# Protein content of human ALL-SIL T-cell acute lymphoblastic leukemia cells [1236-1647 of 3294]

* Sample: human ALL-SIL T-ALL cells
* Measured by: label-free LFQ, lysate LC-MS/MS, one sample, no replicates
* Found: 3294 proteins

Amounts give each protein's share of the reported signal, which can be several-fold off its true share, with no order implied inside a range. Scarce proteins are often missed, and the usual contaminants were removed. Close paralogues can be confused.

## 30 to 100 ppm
* AAMDC
* AASDHPPT
* ABI3
* ABRACL
* ACAA1
* ACAD9
* ACAP1
* ACBD3
* ACO1/PDE2A
* ACOT1/ACOT2
* ACSL4
* ACSS1
* ADNP
* ADPRS
* ADRM1
* ALDH5A1
* ANKLE2
* AP1M1
* AP2M1
* APBB1IP
* APMAP
* APPL1
* ARHGAP4
* ARHGAP45
* ARIH1
* ARMT1
* ARPC1A
* ASF1B
* ATL3
* ATOX1
* ATP5MG
* ATP5MK
* ATP6V1E1/ATP6V1E2
* ATPAF1
* BAG1
* BCAS2
* BCAT2
* BDH2
* BOP1
* BRD3/BRDT
* BZW1
* BZW2
* C9orf78
* CAB39
* CARM1
* CARS1
* CASP2
* CD1B/CD1E
* CD3D
* CD5
* CD81
* CDC40
* CDK5
* CELF1
* CENPF
* CHAF1B
* CHAMP1
* CHORDC1
* CHRAC1
* CIAO1
* CIAPIN1
* CIRBP
* CKS1B
* CLINT1
* CLPP
* CNN2
* COLGALT1
* COPS5
* COX6A1
* COX7A2
* CPSF1
* CPSF2
* CPSF7
* CPT1A
* CRYZ
* CSNK2A2
* CSTB
* CSTF2T
* CTR9
* CTSB
* CUTA
* CYC1
* DBI
* DBR1
* DCAF1
* DDX49
* DEF6
* DENR
* DFFA
* DHFR/DHFR2
* DIABLO
* DIDO1
* DNAJB1
* DNAJB11
* DPF2/DPF1/KAT6B
* DR1
* DRG1
* DUS3L
* DYNLT1
* EBP
* EEF1E1
* EIF2AK2
* EIF2B1
* EIF2B3
* ELAC2
* ELF1/ELF4
* ELOVL5
* ENY2
* ESYT2
* EXOSC10
* EXOSC7
* FADS2
* FAF1
* FAM120A/FAM120A2P
* FAM162A
* FANCI
* FKBP8
* FLII
* FTO
* FYB1
* GAB2
* GAMT
* GATAD2A
* GBE1
* GCDH
* GCLM
* GGCT
* GINS4
* GLYR1
* GMDS
* GMPR2
* GNAS
* GNG2
* GNL3
* GNPDA1
* GORASP2
* GPS1
* GRK2
* GSTK1
* GTF2F1
* GTF2F2
* H1-3
* HBS1L
* HDHD2
* HDLBP
* HELLS
* HINT2
* HM13
* HNRNPLL
* IDE
* IDH3A
* IGBP1
* IGF2BP3
* IK
* ILKAP
* INF2
* INPP5D/CLNK
* INTS3
* IPO4
* IPO9
* ITGA4
* KDM3B
* KIF15
* KIF2A/KIF2B
* KIF2C
* KIFC1
* KPNA1
* KPNA3
* KYAT3
* LAMP1
* LAMTOR1
* LETM1
* LIMD2
* LMAN2
* LNPEP
* LPXN
* LSM3
* LSM7
* LSS
* LYAR
* LYPLA1
* MACROD1
* MAPRE2
* MDC1
* MESD
* MEX3D
* MFAP1
* MIX23
* MLEC
* MRPS22
* MT-CO2
* MTCH2
* MTDH
* MTHFD1L
* MYBBP1A
* MYCBP
* MYDGF
* MYG1
* MYO18A
* NAE1
* NCKAP1L
* NCOA5
* NDRG3
* NDUFA5
* NDUFB10
* NDUFS3
* NEK7/NEK6
* NEK9/MACROH2A2
* NELFA
* NELFCD
* NELFE
* NENF
* NIT2
* NMT1
* NOMO2/NOMO3
* NOP2
* NPLOC4
* NRAS
* NSD2
* NT5C2
* NUDT1
* NUP107
* NUP133
* NUP160
* NUP43
* NUP62
* NUP85
* NUP88
* NXF1
* OCIAD2
* OGDH
* OGFR
* OPA1
* OSBPL8
* OSGEP
* PAIP1
* PAIP2
* PALM2AKAP2
* PAPOLA/PAPOLB
* PAPSS1
* PBRM1
* PDCD10
* PDE12
* PES1
* PFDN1
* PITHD1
* PITPNA
* PITRM1
* PLAA
* PNPO
* POGZ
* POLA1
* POLD2
* POLDIP3
* POLR1C
* POLR2H
* PPAT
* PPM1H
* PPP1R7
* PPP1R8
* PPP2R1B
* PPP2R5D
* PPP3CA
* PPP4C
* PPP4R2
* PPP6R1
* PQBP1
* PRKACB
* PRPF3
* PRPF38A
* PRPSAP2
* PRRC2A
* PRRC2C
* PSMD5
* PSMD9
* PSMG1
* PTBP3
* PTK7
* PTPA
* PTPN1
* PTPN11
* PTPN7
* PWP1
* PYGB
* RAB21
* RAD23A
* RAD50
* RANBP3
* RANBP9
* RBM10
* RBM17
* RBM26
* RCN1
* RGS10
* RIC8A
* RNASEH2B
* RNF126
* RNF2
* RNF20
* RNF40
* RNPEP
* RO60
* RPS6KA3/RPS6KA6/MAST3/…
* RRAS2
* RRP1B
* RTF1
* RTN3
* RUNX3
* SACM1L
* SAFB2
* SAMM50
* SAMSN1/SASH1
* SCAF4
* SCAMP3
* SCFD1
* SDCBP
* SDF2L1
* SDHB
* SEC23A
* SEC23B
* SEC23IP
* SEC61A1/SEC61A2
* SEC63
* SEH1L
* SERPINH1
* SLC16A1
* SLC1A5
* SLC25A24
* SLC29A1
* SLK
* SMARCB1
* SMARCD2
* SMNDC1
* SNRPB2
* SNW1
* SNX5
* SNX6/SNX32
* SPAG9/MAPK8IP3
* SPN
* SRP54
* SRRM1
* SRSF10/SRSF12
* SRSF4
* SSBP3
* STT3A
* STT3B
* SUCLA2
* SUCLG1
* SUCLG2
* SUGP2
* SUN2
* SYMPK
* TACC3
* TBCD
* TBL3
* TBRG4
* TCF12/TCF4
* TCOF1
* TECR
* TERF2IP
* THEMIS
* THYN1
* TIMM13
* TIMM44
* TIMM50
* TIMM9
* TIPRL
* TLE3/TLE2
* TMED9
* TMEM109
* TOMM22
* TOR1AIP1
* TPD52L2
* TPX2
* TRIM24
* TRIM33
* TRMT10C
* TRMT112
* TSFM
* TSNAX
* TTC1
* TUBG1/TUBG2
* TXLNA
* UBA5
* UBAP2
* UBASH3B
* UBE2T
* UBE2V2
* UBR5
* UCHL3
* UFC1
* UFD1
* UMPS
* UNC45A
* UQCRFS1/UQCRFS1P1
* USP10
* USP39
* VAMP3
* VASP
* VAV1
* VPS29
* WAS
* WBP11
* WDR43
* WTAP
* XRCC1
* ZC3H4
* ZFR
* ZMYM3
* ZNF428
* ZNF706
* ZRANB2